# Arabidopsis thaliana ATPase b'-subunit (At4g32260) [AT4G32260]

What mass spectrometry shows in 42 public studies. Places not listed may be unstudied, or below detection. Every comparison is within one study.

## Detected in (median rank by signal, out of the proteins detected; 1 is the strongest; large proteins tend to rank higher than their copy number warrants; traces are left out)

rosette: no. 150 of 3800 (3 studies, 130 to 160)
whole plant: no. 180 of 4600 (3 studies, 42 to 1200)
seedling (Arabidopsis thaliana with Actinacidiphila cocklensis): no. 160 of 2400 (1 study)
shoot: no. 260 of 6000 (3 studies, 120 to 3400)
leaf: no. 180 of 2800 (7 studies, 79 to 940)
seedling: no. 230 of 3900 (12 studies, middle half 73 to 420)
seedling (Arabidopsis thaliana with Actinacidiphila bryophytorum): no. 220 of 2400 (1 study)
leaf epidermis: no. 360 of 3700 (1 study)
leaf epidermis (Arabidopsis thaliana with Fusarium graminearum): no. 430 of 3600 (1 study)
embryo: no. 650 of 1900 (1 study)
dry seed: no. 890 of 2800 (1 study)
cultured cells: no. 1500 of 3100 (2 studies, 1400 to 1700)
cell suspension culture: no. 2300 of 4800 (1 study)

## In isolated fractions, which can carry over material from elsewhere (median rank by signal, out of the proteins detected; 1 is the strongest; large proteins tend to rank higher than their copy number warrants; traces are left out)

shoot, thylakoids: no. 36 of 2600 (1 study)
leaf, thylakoid BN-PAGE band 3: no. 33 of 380 (1 study)
leaf, thylakoid BN-PAGE band 2: no. 39 of 440 (1 study)
leaf, thylakoid BN-PAGE band 1: no. 43 of 460 (1 study)
leaf, soluble fraction: no. 96 of 790 (1 study)
leaf, membranes: no. 170 of 2000 (2 studies, 40 to 300)
root, plasma membrane: no. 380 of 4800 (1 study)
leaf, cell wall: no. 450 of 2300 (1 study)

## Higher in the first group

24 h white light vs 0 h (etiolated) — whole seedlings of Arabidopsis thaliana Col-0 grown 3 days in the dark — 3.8-fold (n=3)
48 h white light vs 0 h (etiolated) — whole seedlings of Arabidopsis thaliana Col-0 grown 3 days in the dark — 6.5-fold (n=3)
72 h white light vs 0 h (etiolated) — whole seedlings of Arabidopsis thaliana Col-0 grown 3 days in the dark — 9.8-fold (n=3)
96 h white light vs 0 h (etiolated) — whole seedlings of Arabidopsis thaliana Col-0 grown 3 days in the dark — 11-fold (n=3)
light-grown vs dark-grown — Arabidopsis thaliana cell suspension cultures — 2.6-fold (n=4)

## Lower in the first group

ciaf1-1 mutant vs wild type Col-0 — leaves of mature rosette of Arabidopsis thaliana — 1.5-fold (n=2)
gun1-101 clpc1 double mutant (20 days) vs wild type (11 days) — seedlings of Arabidopsis thaliana Col-0 — 3.4-fold (n=3)
bpg2-2 mutant vs wild type — 3-day-old Arabidopsis thaliana seedlings — 2.6-fold (n=3)
heterozygous uS10c deletion vs wild type — 3-day-old Arabidopsis thaliana seedlings — 1.6-fold (n=3)
bpg2 mutant with heterozygous uS10c deletion vs wild type — 3-day-old Arabidopsis thaliana seedlings — 7.3-fold (n=3)
150 mM NaCl for 2 days vs untreated, in Col-0 — seedlings of Arabidopsis thaliana Col-0 — 5.3-fold (n=3)
nitrogen starvation vs control with nitrogen — Arabidopsis thaliana Col-0 plants — 6.9-fold (n=4)
carbon starvation vs control with carbon, in atg5 knockout — Arabidopsis thaliana plants — 4.1-fold (n=4)
nitrogen starvation vs control with nitrogen, in atg5 knockout — Arabidopsis thaliana plants — 4.1-fold (n=4)
nitrogen starvation vs control with nitrogen, in atg7 knockout — Arabidopsis thaliana plants — 2.7-fold (n=4)
nitrogen starvation vs control with nitrogen, in atg8 nine-gene mutant — Arabidopsis thaliana plants — 4.2-fold (n=4)

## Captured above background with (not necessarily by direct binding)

IMTACT affinity-purified vs crude mitochondrial fraction, flower buds — mitochondria from flower buds of Arabidopsis thaliana expressing the IMTACT construct — 2.3-fold (n=4)
YFP-PAD4 pull-down vs YFP alone — GFP-trap pull-downs from rosette leaves of Arabidopsis thaliana 6 h after Pf0-1 avrRps4 infiltration — 3-fold (n=4)
SAG101-YFP pull-down vs YFP alone — GFP-trap pull-downs from rosette leaves of Arabidopsis thaliana 6 h after Pf0-1 avrRps4 infiltration — 5.8-fold (n=4)
SWP73B-YFP pull-down vs YFP-only control — anti-GFP pull-downs from three-week-old Arabidopsis thaliana plants — 2.4-fold (n=6)
SWI3D-YFP pull-down vs YFP-only control — anti-GFP pull-downs from three-week-old Arabidopsis thaliana plants — 2.1-fold (n=3)